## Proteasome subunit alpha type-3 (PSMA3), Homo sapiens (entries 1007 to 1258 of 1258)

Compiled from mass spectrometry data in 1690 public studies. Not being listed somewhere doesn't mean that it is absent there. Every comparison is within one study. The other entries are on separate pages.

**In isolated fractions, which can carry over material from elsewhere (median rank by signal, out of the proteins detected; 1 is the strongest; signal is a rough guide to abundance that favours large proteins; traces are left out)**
* U2OS cells, mitochondria-enriched membranes; no. 430 of 3900 (1 study)
* neuroblastoma xenograft, plasma membrane; no. 460 of 4300 (1 study)
* H1299 cells, nuclear inclusions; no. 410 of 3300 (1 study)
* MDA-MB-231 cells, nucleus; no. 480 of 4600 (1 study)
* A431 cells, culture medium; no. 240 of 1100 (1 study)
* engineered vascular tissue, soluble extract; no. 640 of 8100 (1 study)
* prostate cancer cells, culture medium; no. 430 of 3600 (2 studies, 110 to 740)
* MDA-MB-231 cells, extracellular vesicles; no. 310 of 1900 (3 studies, 130 to 340)
* blood, depleted of abundant proteins; no. 190 of 710 (1 study)
* pancreatic stellate cells, culture medium; no. 330 of 2100 (1 study)
* liver, microsomes; no. 450 of 3800 (1 study)
* HS-5 cells, culture medium; no. 320 of 1900 (1 study)
* neutrophils, cytosol; no. 280 of 1500 (1 study)
* glioblastoma cells, culture medium; no. 360 of 2300 (2 studies, 300 to 420)
* AsPC-1 cells, culture medium; no. 280 of 1300 (1 study)
* neuroblastoma tumoroids, culture medium; no. 260 of 1200 (1 study)
* cerebral organoids, extracellular vesicles; no. 270 of 1300 (1 study)
* colorectal cancer organoids, culture medium; no. 460 of 3700 (1 study)
* HIPEC cells, extracellular vesicles (Homo sapiens with Human betaherpesvirus 5); no. 360 of 2300 (1 study)
* amniotic mesenchymal stem cells, culture medium; no. 240 of 970 (1 study)
* fetal cortex cerebroids, cellular CHAPS-soluble fraction; no. 410 of 2700 (1 study)
* RPE1 cells, DNA-protein cross-links; no. 370 of 2200 (1 study)
* angular gyrus, sarkosyl-insoluble fraction; no. 680 of 7500 (1 study)
* HD-MB03 cells, nucleus; no. 370 of 2200 (1 study)
* tumoroids, culture medium; no. 220 of 760 (1 study)
* H2228 cells, culture medium; no. 290 of 1300 (1 study)
* brain microvascular endothelial cells, extracellular vesicles; no. 320 of 1500 (2 studies, 240 to 390)
* frontal cortex, high-speed pellet; no. 270 of 1100 (1 study)
* blood plasma, extracellular vesicles; no. 250 of 930 (1 study)
* dental pulp stem cells, culture medium; no. 390 of 2300 (1 study)
* HEK293 cells, culture medium; no. 360 of 1900 (2 studies, 300 to 410)
* retina, lysis buffer extract; no. 550 of 4400 (1 study)
* HEK293T cells, microsomes; no. 660 of 6400 (1 study)
* HT-29 cells, extracellular vesicles; no. 400 of 2300 (1 study)
* LoVo cells, culture medium; no. 380 of 2100 (1 study)
* stem cells from human exfoliated deciduous teeth, culture medium; no. 390 of 2100 (1 study)
* H1975 cells, culture medium; no. 290 of 1200 (1 study)
* C-33 A cells, cytoplasm; no. 400 of 2300 (1 study)
* U937 cells, culture medium; no. 390 of 2100 (1 study)
* HEK293 cells, cytosol; no. 500 of 3500 (1 study)
* Expi293F cells, extracellular vesicles; no. 460 of 2900 (1 study)
* breast cancer bone metastatic cells, Dact1 condensates; no. 280 of 1100 (1 study)
* white matter, extracellular vesicles; no. 520 of 3500 (1 study)
* adipocytes, culture medium; no. 350 of 1600 (1 study)
* bronchoalveolar lavage fluid, depleted of abundant proteins; no. 360 of 1700 (1 study)
* hippocampus, RIPA buffer extract; no. 570 of 4200 (1 study)
* iPSC-derived motor neurons, synaptosomes; no. 510 of 3300 (1 study)
* brain, sarkosyl-insoluble fraction; no. 450 of 2500 (1 study)
* middle frontal gyrus, membranes; no. 370 of 1700 (1 study)
* HEK293F cells, nucleus; no. 660 of 5100 (1 study)
* kidney organoids, extracellular matrix; no. 570 of 3500 (1 study)
* HL-60 cells, nucleus; no. 420 of 1900 (1 study)
* JEG-3 cells, extracellular vesicles (Homo sapiens with Zika virus); no. 400 of 1600 (1 study)
* HIPEC cells, extracellular vesicles; no. 470 of 2200 (1 study)
* DOK cells, migrasomes; no. 480 of 2300 (1 study)
* 16HBE14o- cells, microvesicles (Homo sapiens with Mycobacteroides abscessus); no. 690 of 4500 (1 study)
* HEK293T cells, culture medium; no. 410 of 1600 (1 study)
* bone marrow mesenchymal stromal cells, culture medium; no. 460 of 1900 (1 study)
* ascites, extracellular vesicles; no. 510 of 2400 (2 studies, 250 to 770)
* MCF10A cells, extracellular vesicles; no. 480 of 2100 (1 study)
* Jurkat cells, SMA-resistant membranes; no. 410 of 1500 (1 study)
* HCT116 cells, nucleus; no. 580 of 2900 (2 studies, 540 to 610)
* platelets, secretome; no. 490 of 1900 (1 study)
* fibroblasts, culture medium; no. 470 of 1700 (1 study)
* NGP cells, plasma membrane; no. 840 of 5500 (1 study)
* HCT116 cells, extracellular vesicles; no. 500 of 1800 (1 study)
* JEG-3 cells, extracellular vesicles; no. 480 of 1600 (1 study)
* Man-13 embryonic stem cells, culture medium; no. 580 of 2300 (1 study)
* fibroblasts, mitochondria-enriched membranes; no. 670 of 3100 (1 study)
* lung, extracellular vesicles; no. 520 of 1800 (1 study)
* A549 cells, early endosomes (Homo sapiens with Influenza A virus); no. 1000 of 7400 (1 study)
* NLF cells, plasma membrane; no. 810 of 4300 (1 study)
* HCT116 cells, cytoplasm; no. 670 of 3000 (2 studies, 650 to 690)
* KM12L4a cells, culture medium; no. 650 of 2700 (1 study)
* HEK293T cells, REEP5-positive ER membrane vesicles; no. 760 of 3700 (1 study)
* retina, RIPA buffer extract; no. 880 of 4600 (1 study)
* IMR-90 cells, insoluble fraction; no. 1100 of 7300 (1 study)
* liver, RIPA-soluble fraction; no. 630 of 2200 (1 study)
* SH-SY5Y cells, plasma membrane; no. 900 of 4600 (1 study)
* IMR-5 cells, plasma membrane; no. 900 of 4500 (1 study)
* U2OS cells, microtubule-enriched residue; no. 720 of 2800 (1 study)
* KG-1a cells, SMA-resistant membranes; no. 700 of 2700 (1 study)
* induced pluripotent stem cells, mitochondria-enriched membranes; no. 790 of 3300 (1 study)
* BEAS-2B cells, nucleus; no. 830 of 3600 (1 study)
* iPSC-derived astrocytes, extracellular vesicles; no. 850 of 3600 (1 study)
* liver, low-speed pellet; no. 850 of 3600 (1 study)
* cerebral cortex, synaptoneurosomes; no. 1100 of 5400 (1 study)
* MOLM-14 cells, extracellular vesicles; no. 780 of 2800 (1 study)
* LAPC-4 cells, extracellular vesicles; no. 1100 of 5600 (1 study)
* brain white matter, myelin; no. 1000 of 4600 (1 study)
* blood plasma, depleted of abundant proteins; no. 870 of 3000 (3 studies, 530 to 1200)
* 16HBE14o- cells, microvesicles; no. 980 of 3800 (1 study)
* NBL-S cells, plasma membrane; no. 1200 of 4800 (1 study)
* spinal cord, synaptoneurosomes; no. 1200 of 5500 (1 study)
* iPSC-derived astrocytes, extracellular vesicles (Homo sapiens with JC polyomavirus); no. 1100 of 3600 (1 study)
* glioblastoma cells, mitochondria-associated membranes; no. 1900 of 7500 (1 study)
* fibroblasts, nucleus; no. 1800 of 6600 (1 study)
* fibroblasts, nucleus (Homo sapiens with Murine respirovirus); no. 1900 of 6600 (1 study)

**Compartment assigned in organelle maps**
* proteasome; U2OS cells, Flp-In 293 cells, HEK293 cells, iPSC-CMs, CFBE41o- cells, A549 cells
* cytosol; NCI-H1975 cells, NCI-H2009 cells, NCI-H727 cells, HFFF2 cells, THP-1 cells, iNeurons, HaCaT cells

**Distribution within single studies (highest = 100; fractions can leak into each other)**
* SD-1 cells 100, U-937 cells 82, SIG-M5 cells 82, KG-1a cells 77, down to ML-2 cells 33
* MKN cells 100, NUGC cells 89, HFE cells 34
* Panc 10.05 cells 100, SW1990 cells 47, HPAC cells 36, AsPC-1 cells 32, down to MIA PaCa-2 cells 28
* PANC-1 cells 100, PANC-1 and stellate cell co-culture 97, pancreatic stellate cells 27
* red blood cells 100, reticulocytes 76, bone marrow reticulocytes 40
* fractions of neural stem cells: cytosol 100, whole 88, nucleus 20
* fractions of DiFi cells: heavy extracellular vesicles 100, non-vesicular fraction 52, extracellular vesicles 6
* fractions of MDA-MB-231 cells: large extracellular vesicles 100, blebbisomes 81, motile vesicles 72, small extracellular vesicles 25

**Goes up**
* human 22Rv1 prostate cancer cells | PeS-9 (4 µM, 48 h) vs DMSO vehicle | 2.3-fold (n=3)
* extracellular vesicles isolated from human amniotic fluid | term vs second trimester gestation | 2.2-fold (n=6)
* high-abundance-protein-depleted serum from adult humans | COVID-19 patients vs healthy controls | 1.4-fold (n=7)
* human Calu-3 cells | SARS-CoV-2 infection (24 h) vs mock | 1.6-fold (n=3)
* cerebrospinal fluid from human patients | subarachnoid hemorrhage vs control | 1.5-fold (n=4)
* conditioned medium of human DiFi colorectal cancer cells | 3D bioreactor vs 2D plate culture, exomeres | 2.2-fold (n=3)
* esophageal epithelial biopsies from adults | eosinophilic esophagitis vs healthy control | 2.8-fold (n=10)
* crude chromatin fraction of human HEK293 cells | heat shock vs control | 6.8-fold (n=3)
* crude chromatin fraction of human HEK293 cells | heat shock followed by recovery vs control | 6-fold (n=3)
* urea-soluble insoluble fraction of human HEK293 cells transfected with huntingtin exon 1 constructs | Httex1 72Q vs Httex1 16Q | 2.3-fold (n=3)
* urea-soluble insoluble fraction of human HEK293 cells transfected with huntingtin exon 1 constructs | Httex1 72Q-GFP vs GFP alone | 3.3-fold (n=3)
* human HEK293T cells | MG132 vs DMSO in cysteine-free medium | 1.9-fold (n=4)
* immature hepatocytes (day 16 of differentiation) derived from human embryonic stem cells | HNF4A DNA-binding domain deletion vs wild type, at day 16 | 1.5-fold (n=4)
* human imBMEP-A immortalized bone marrow erythroid progenitor cells | day 7 vs day 0 of differentiation | 1.5-fold (n=8)
* human induced pluripotent stem cells 201B7 vs human dermal fibroblasts HDF1388 in culture | iPSC 201B7 vs parental dermal fibroblasts | 2-fold (n=3)
* infrarenal abdominal aorta tissue from human adults | aneurysm tissue without thrombus vs control aorta | 2.3-fold (n=5)
* small extracellular vesicles from the supernatant of human iPSC-derived astrocytes | TNFα and IL-1β stimulation (14 days) vs unstimulated | 1.7-fold (n=5)
* macrophages differentiated from human induced pluripotent stem cells | IFNγ plus LPS vs IL-4 (48 h) | 1.5-fold (n=3)
* lysosomes isolated by Lyso-IP from human K562 CRISPRi cells (total lysosomal extract) | ATP6V1E1 knockdown vs non-targeting control | 1.6-fold (n=3)
* airway cells laser-microdissected from human lung tissue sections | fibrotic honeycomb airways vs non-fibrotic control airways | 1.5-fold (n=6)
* serum-free culture medium of human MDA-MB-231 breast cancer cells | palbociclib (7 days) vs DMSO | 1.5-fold (n=3)
* human MDA-MB-435 cells | CPYPP (10 µM, 24 h) vs untreated | 1.6-fold (n=2)
* WHO grade I meningioma tumour tissue from patients | formalin-fixed paraffin-embedded vs fresh frozen preservation | 1.7-fold (n=8)
* human MM.1S multiple myeloma cells | E14 (1 µM, 18 h) vs DMSO | 1.7-fold (n=4)
* extracellular vesicles secreted by human MOLM-14 acute myeloid leukemia cells | 100 nM crenolanib vs DMSO control | 1.5-fold (n=3)
* extracellular vesicles secreted by human MOLM-14 acute myeloid leukemia cells | 10 nM crenolanib plus 50 nM HPI-1 vs DMSO control | 1.4-fold (n=3)
* conditioned medium of human pancreatic stellate cells | crenolanib vs PDGFB | 1.7-fold (n=3)
* human SH-SY5Y neuroblastoma cells | differentiated vs undifferentiated, wild type | 2-fold (n=3)
* skin tape strips from adults with moderate-to-severe atopic dermatitis, abrocitinib arm | abrocitinib 4 weeks vs before treatment, lesional skin | 2.6-fold (n=11)
* postoperative abdominal drain fluid from patients after pancreatic surgery | postoperative leakage vs no leakage, day 1 after surgery | 1.7-fold (n=14)
* postoperative abdominal drain fluid from patients after pancreatic surgery | postoperative leakage vs no leakage, day 3 after surgery | 1.8-fold (n=14)

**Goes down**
* human 22Rv1 prostate cancer cells vs human RWPE-1 benign prostate epithelial cells | 22Rv1 prostate cancer cells vs benign RWPE-1 cells, both in MEM | 1.7-fold (n=3)
* human A1847 ovarian cancer cells | dBET6-resistant vs parental | 1.9-fold (n=4)
* human A1847 ovarian cancer cells | thalidomide-degrader-resistant vs parental | 1.6-fold (n=4)
* serum from human adults depleted of abundant proteins | 4 months after COVID-19 vs acute phase | 2.4-fold (n=16)
* human bone marrow-derived mesenchymal stromal cells expanded in culture | adipogenic differentiation (14 days) vs undifferentiated | 1.8-fold (n=5)
* human bone marrow reticulocytes vs human circulating reticulocytes isolated from peripheral blood | bone marrow (immature) reticulocytes vs circulating reticulocytes | 1.9-fold (n=4)
* conditioned basal media from primary human coronary artery smooth muscle cells | wild-type anastellin (30 µM, 24 h) vs untreated | 1.8-fold (n=3)
* 10-week cortical organoids differentiated from human induced pluripotent stem cells vs human induced pluripotent stem cells (UCLiOO017-A-1 line) | cortical organoids (BrainPhys medium) vs undifferentiated iPSCs | 1.5-fold (n=3)
* secreted proteins in conditioned medium of cultured human cells | STM METTL3 inhibitor vs DMSO | 2.6-fold (n=4)
* cultured human cells | STM METTL3 inhibitor vs DMSO | 1.4-fold (n=4)
* microdissected parenchymal regions of pancreas from pancreatic ductal adenocarcinoma patients | neoplastic parenchyma vs histologically healthy acinar parenchyma | 1.5-fold (n=9)
* human NCI-H1299 lung adenocarcinoma cells | PFN1 overexpression vs empty vector | 2.1-fold (n=3)
* human FreeStyle 293-F (HEK293) suspension cells | AAV5 triple transfection (72 h) vs mock transfection | 1.6-fold (n=3)
* human HEK293T cells | cPDS vs untreated | 1.6-fold (n=5)
* human induced pluripotent stem cells undergoing hepatogenic differentiation | day 12 of hepatogenic differentiation vs day 0 undifferentiated | 1.6-fold (n=4)
* human Ff-I01 iPSCs differentiated into hepatocyte-like cells in 2D culture | day 11 of differentiation vs day 0 iPSCs | 1.5-fold (n=3)
* human Ff-I01 iPSCs differentiated into hepatocyte-like cells in 2D culture | day 13 of differentiation vs day 0 iPSCs | 1.8-fold (n=3)
* human Ff-I01 iPSCs differentiated into hepatocyte-like cells in 2D culture | day 17 of differentiation vs day 0 iPSCs | 2-fold (n=2)
* human Ff-I01 iPSCs differentiated into hepatocyte-like cells in 2D culture | day 21 of differentiation vs day 0 iPSCs | 1.4-fold (n=3)
* culture medium of human kidney PDGFRβ+ mesenchymal cells | TGF-β1 (96 h) vs untreated | 1.5-fold (n=3)
* human KM-12 colorectal cancer cells | 100 nM CG-428 (2 h) vs DMSO | 1.6-fold (n=3)
* immortalized human KM155C25 skeletal muscle satellite cells | differentiation day 3 (72 h) vs proliferating myoblasts (day -1) | 1.4-fold (n=3)
* immortalized human KM155C25 skeletal muscle satellite cells | differentiation day 4 (96 h) vs proliferating myoblasts (day -1) | 1.7-fold (n=3)
* liver tissue from patients with hepatocellular carcinoma | hepatocellular carcinoma tumor vs adjacent non-tumor tissue | 1.5-fold (n=124)
* human PaTu-8902 pancreatic cancer cells | 500 nM brequinar (7 days) vs DMSO | 1.3-fold (n=3)
* human PaTu-8902 pancreatic cancer cells | 5 uM brequinar (7 days) vs DMSO | 1.5-fold (n=3)
* erythrocyte membrane vesicles extruded from ghosts of human donor erythrocytes | blood frozen at -80 °C for 21 days vs fresh, extruded vesicles | 37-fold (n=3)
* erythrocyte membrane vesicles from human donor erythrocytes, purified by ultracentrifugation on a citrate cushion | blood frozen at -80 °C for 21 days vs fresh, ultracentrifuged vesicles | 16-fold (n=3)
* human ReNcell neural stem cells differentiated into neurons | day 18 vs day 0 of neuronal induction, 3D culture | 1.7-fold (n=2)
* sputum of adults and adolescents | primary ciliary dyskinesia vs cystic fibrosis before therapy | 1.6-fold (n=29)
* formalin-fixed paraffin-embedded testis biopsies from men with azoospermia | hypospermatogenesis vs obstructive azoospermia with normal spermatogenesis | 1.6-fold (n=9)
* formalin-fixed paraffin-embedded testis biopsies from men with azoospermia | Sertoli cell only syndrome vs obstructive azoospermia with normal spermatogenesis | 2.2-fold (n=9)
* culture supernatant of human U937 cells | TNF plus Smac mimetic plus IDN-6556 (7 h) vs untreated | 2.2-fold (n=4)
* culture supernatant of human U937 cells | IDN-6556 added to TNF plus Smac mimetic (7 h) | 2.1-fold (n=4)

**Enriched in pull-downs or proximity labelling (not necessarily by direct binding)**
* immunoprecipitates from human 59M ovarian cancer cells | anti-PPP4R3B vs IgG, control shRNA | 20-fold (n=3)
* immunoprecipitates from human 59M ovarian cancer cells | anti-PPP4R3B vs IgG, CT45 shRNA | 14-fold (n=6)
* anti-FLAG pull-downs from human BT-16 atypical teratoid rhabdoid tumor cells | 3xFLAG-AMBRA1 pull-down vs 3xFLAG alone, both with pevonedistat | 2.2-fold (n=5)
* anti-FLAG pull-downs from human CHLA-266 atypical teratoid rhabdoid tumor cells | 3xFLAG-AMBRA1 pull-down vs 3xFLAG alone, both with pevonedistat | 3.1-fold (n=5)
* Sid-bait resin pull-downs from human cultured cells | Sid bait pull-down vs resin without bait, untreated cells | quantified only in untreated, Sid (n=3)
* GFP pull-downs from human cultured epithelial cells | TXNDC15-GFP pull-down vs control IP | 26-fold (n=2)
* anti-V5 pull-downs from human HAP1 cells | GSE1-V5 pull-down vs untagged control pull-down, both etoposide-treated | 2.8-fold (n=3)
* streptavidin pull-downs from human HCT116 cells | PSMB4-tagged pull-down vs untagged wild-type control, not crosslinked | 790-fold (n=3)
* streptavidin pull-downs from human HCT116 cells | RPN11-tag pull-down vs untagged wild-type control, both crosslinked | 130-fold (n=2)
* streptavidin pull-downs from human HCT116 cells | RPN11-biotin pull-down vs untagged wild-type control, not crosslinked | 100-fold (n=2)
* streptavidin pull-downs from human HCT116 cells | RPN1-biotin pull-down vs untagged wild-type control, not cross-linked | 230-fold (n=2)
* streptavidin pull-downs from in situ SDA-photo-crosslinked human HCT116 cells | biotin-tagged PSMB4 pull-down vs untagged wild-type control, both crosslinked | 210-fold (n=3)
* affinity enrichments from human HEK293 cell extracts | ubiquitin bait vs empty beads | 13-fold (n=3)
* affinity enrichments from human HEK293 cell extracts | pS65-ubiquitin bait vs empty beads | 3.7-fold (n=3)
* affinity enrichments from human HEK293 cell extracts | non-hydrolyzable pS65-ubiquitin bait vs empty beads | 5.8-fold (n=3)
* streptavidin pull-downs of biotinylated proteins from human HEK293 (Flp-In T-REx) cells expressing PSMA4-miniTurbo vs streptavidin pull-downs of biotinylated proteins from human HEK293 (Flp-In T-REx) cells expressing miniTurbo alone | PSMA4-miniTurbo pull-down vs miniTurbo-only control pull-down, both untreated | 23-fold (n=4)
* anti-FLAG Virotrap particle pull-downs from human HEK293T cells | mature ISG15 bait vs eDHFR bait, both with interferon-α for 24 h | 6.8-fold (n=4)
* anti-FLAG Virotrap particle pull-downs from human HEK293T cells | non-conjugatable ISG15 bait vs eDHFR bait, both with interferon-α for 24 h | 6-fold (n=4)
* anti-FLAG Virotrap particle pull-downs from human HEK293T cells | ISG15 precursor bait vs eDHFR bait, both with interferon-α for 24 h | 4.9-fold (n=4)
* Strep-Tactin pull-downs from human HEK293T cell lysate | ubiquitin pull-down vs empty beads | 7.3-fold (n=3)
* Strep-Tactin pull-downs from human HEK293T whole cell extract | Strep-tagged ubiquitin pull-down vs empty beads | 20-fold (n=3)
* streptavidin pull-downs from human HEK293T (Flp-In T-REx 293) cells with tetracycline-induced expression of the biotin ligase BirA*, grown with biotin | PSMA4-BirA* pull-down vs BirA* alone | 53-fold (n=4)
* Virotrap particle anti-FLAG pull-downs from human HEK293T cells | UBXN6 full-length pull-down vs eDHFR control | 2.5-fold (n=3)
* Virotrap particle anti-FLAG pull-downs from human HEK293T cells | ZFAND1 full-length pull-down vs eDHFR control | 6.7-fold (n=3)
* Virotrap particle anti-FLAG pull-downs from human HEK293T cells | ZFAND1 N-terminal proteoform pull-down vs eDHFR control | 5.5-fold (n=3)
* streptavidin-bead pull-downs from human HEK293T cell lysate | chromatosome (unmodified H1.2) pull-down vs empty beads | 9.4-fold (n=3)
* anti-FLAG pull-downs from human HEK293T cells co-expressing Tri1 residues 1-128-Strep | FLAG-TRAF7 WD40 pull-down vs empty FLAG vector, with Tri1 1-128-Strep co-expressed | 7.2-fold (n=3)
* Strep-Tactin XT pull-downs from human HEK293T cell lysate | E6AP-Ub conjugate pull-down vs empty beads | quantified only in E6AP-Ub bait (n=3)
* anti-Flag pull-downs from human HEK293T cells | Flag-p62 pull-down vs empty vector pull-down | 9.3-fold (n=3)
* anti-FLAG/STREP affinity purifications from human HEK293T cells | FLAG-STREP-Elongin-C/MYC-Elongin-B pull-down vs FLAG-STREP empty vector pull-down | 2.9-fold (n=3)
* anti-GFP pull-downs from human HEK293T cells transfected with GFP constructs | BBS6-GFP pull-down vs GFP alone | quantified only in BBS6 bait (n=4)
* anti-HA pull-downs from human HepG2-NTCP cells transfected with empty vector or HA-tagged hepatitis B virus core protein | HBc-HA pull-down vs empty vector control pull-down | 15-fold (n=3)
* anti-FLAG pull-downs from human MDA-MB-231 cells | SpCas9-Flag pull-down vs empty-vector control pull-down | 2.5-fold (n=3)
* KMT2A-rearranged B-cell precursor acute lymphoblastic leukemia patient-derived xenograft cells isolated from spleens of NSG mice | surface biotinylation pull-down vs non-biotinylated control | quantified only in Biotinylated (n=11)
* streptavidin pull-downs of biotinylated proteins from human U87-MG cells expressing doxycycline-induced MX2 constructs with TurboID | MX2-TurboID fusion vs TurboID released from MX2 (T2A control), no interferon | quantified only in MX2 -IFN (n=4)
* streptavidin pull-downs from human U87MG glioma cells | surface-biotinylated capture vs control capture, hypoxia | 3.7-fold (n=3)
* streptavidin pull-downs from human U87MG glioma cells | endocytosed biotinylated capture vs control capture, normoxia | 2.4-fold (n=3)

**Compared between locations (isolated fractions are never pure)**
* Homo sapiens A549 cells | late vs early endosomes, infected without amphotericin B | 2.6-fold higher (n=3)
* Homo sapiens extracellular vesicles | adipocyte-fraction EVs vs stromal vascular fraction EVs | 1.5-fold lower (n=11)
* guanidine-HCl extracts of thoracic aortic aneurysm tissue from patients | anion exchange late peak vs protein extract | 2.8-fold higher (n=4)
* Homo sapiens ascites | EV-rich SEC fraction vs bulk protein SEC fraction | 4.3-fold lower (n=12)
* extracellular vesicles isolated by density gradient from postmortem brain tissue of individuals with Alzheimer's disease | density fraction 4 (endo-lysosomal-enriched EVs) vs fraction 1 (plasma membrane-enriched EVs) | 1.8-fold lower (n=8)
* Homo sapiens culture medium | CAF secretome vs colorectal cancer cell secretome | 1.3-fold lower (n=9)
* Homo sapiens CD4+ T cells | nucleus vs cytosol, resting cells | 2.6-fold lower (n=3)
* Homo sapiens CD4+ T cells | membrane/organelle fraction vs cytosol, resting cells | 1.7-fold lower (n=3)
* Homo sapiens cultured cells | nucleus vs cytoplasm in mock-infected cells | 8.6-fold lower (n=4)
* conditioned medium of human DiFi colorectal cancer cells | exomeres vs extracellular vesicle pellet, 2D culture | 3.9-fold higher (n=3)
* conditioned medium of human DiFi colorectal cancer cells | supermeres vs extracellular vesicle pellet, 2D culture | 7.3-fold lower (n=3)
* conditioned medium of human DiFi colorectal cancer cells | exomeres vs extracellular vesicle pellet, 3D culture | 3.6-fold higher (n=3)
* conditioned medium of human DiFi colorectal cancer cells | supermeres vs extracellular vesicle pellet, 3D culture | 5.4-fold lower (n=3); this study has 2 more such comparisons
* laser-capture microdissected formalin-fixed lung tissue from humans | fibroblastic foci vs IPF alveoli | 2.2-fold lower (n=12)
* Homo sapiens foreskin fibroblasts | nuclear vs cytoplasmic fraction, mock-infected | 1.7-fold higher (n=3)
* Homo sapiens HEK293F cells | nuclear fraction vs cytoplasmic fraction | 2.2-fold lower (n=4)
* human HEK293T cells expressing cleavable epitope-tagged REEP5 | microsomes vs cell lysate | 1.5-fold higher (n=3)
* human HEK293T cells expressing cleavable epitope-tagged SEC61b | microsomes vs cell lysate | 1.5-fold higher (n=3)
* Homo sapiens | liver sinusoidal endothelial cells vs hepatocytes | 1.8-fold lower (n=3)
* extracellular vesicles from human MDA-MB-231 breast cancer cells | MoVes vs small EVs | 2.9-fold higher (n=3)
* serum-free conditioned medium of human MRC5 lung fibroblasts | extracellular vesicle fraction vs soluble factor fraction | 2.4-fold lower (n=5)
* human neural stem cells | nucleus vs whole cell input | 3.7-fold lower (n=4)
* human neural stem cells | nucleus vs cytosol | 4.5-fold lower (n=4)
* Homo sapiens | PC3 vs 22RV1 cells, both vehicle controls in full medium | 2-fold higher (n=2)
* Homo sapiens | red blood cells vs dermal interstitial fluid | 5.2-fold higher (n=5)
* human SW480 colorectal cancer cells | small extracellular vesicles vs cell lysate | 2.9-fold lower (n=3)
* human SW480 colorectal cancer cells | large extracellular vesicles vs cell lysate | 2.7-fold lower (n=3)
* human SW480 colorectal cancer cells | small membrane-bound remnants vs cell lysate | 2.3-fold lower (n=3)
* human SW620 colorectal cancer cells | small extracellular vesicles vs cell lysate | 4-fold lower (n=3)
* human SW620 colorectal cancer cells | large extracellular vesicles vs cell lysate | 1.7-fold lower (n=3)
* human SW620 colorectal cancer cells | small membrane-bound remnants vs cell lysate | 1.9-fold lower (n=3)

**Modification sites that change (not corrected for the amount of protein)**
* K179 acetylation (P25788): human HAP1 cells | HDAC3 knockout with catalytically inactive HDAC3 vs wild type | 1.3-fold lower (n=3)
* K183 acetylation (P25788): human HAP1 cells | HDAC3 knockout with catalytically inactive HDAC3 vs wild type | 1.6-fold lower (n=3)
* K52 acetylation (P25788): human HAP1 cells | HDAC3 knockout with catalytically inactive HDAC3 vs wild type | 1.7-fold lower (n=3)
* S16 phosphorylation (P25788): human ML-1 cells | 10% serum (10 min) vs untreated | 2-fold lower (n=4)
* S243 phosphorylation (P25788): differentiated human SGBS adipocytes at day 12 | 2 µM rosiglitazone vs solvent control | 1.6-fold higher (n=4)
* S250 phosphorylation (P25788): human 59M ovarian cancer cells | CT45 siRNA vs control siRNA, carboplatin | 1.8-fold lower (n=4)
* S250 phosphorylation (P25788): washed blood platelets from healthy adult volunteers | CRP-XL (10 µg/ml, 5 min) vs resting | 1.3-fold lower (n=5)
* S250 phosphorylation (P25788): human Jurkat T cells | activation for 15 min vs unstimulated | 9.7-fold higher (n=3)
* S250 phosphorylation (P25788): human Jurkat T cells | activation for 18 h vs unstimulated | 8.8-fold higher (n=3)
* S250 phosphorylation (P25788): human retinal pigment epithelial cells | okadaic acid vs untreated | 1.5-fold lower (n=3)
* S250 phosphorylation (P25788): differentiated human SGBS adipocytes at day 12 | 2 µM rosiglitazone vs solvent control | 1.6-fold higher (n=4)